**ZMO1611 – DUF3618 domain-containing protein in Zymomonas mobilis**

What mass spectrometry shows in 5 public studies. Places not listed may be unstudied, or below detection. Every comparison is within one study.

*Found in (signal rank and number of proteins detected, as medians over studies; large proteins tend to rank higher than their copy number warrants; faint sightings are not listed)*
• cultured cells	#990 of 1600 (3 studies, 790 to 1000)

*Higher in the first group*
• aerobic vs anaerobic growth, rich medium, growth phase [Zymomonas mobilis ZM4 cells grown in rich medium with glucose]: 2-fold (n=3)
• aerobic vs anaerobic growth, rich medium, stationary phase [Zymomonas mobilis ZM4 cells grown in rich medium with glucose]: 2.6-fold (n=3)

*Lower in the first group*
• 100% hydrolysate vs minimal medium [Zymomonas mobilis ZM4 cultures grown anaerobically]: 1.9-fold (n=3)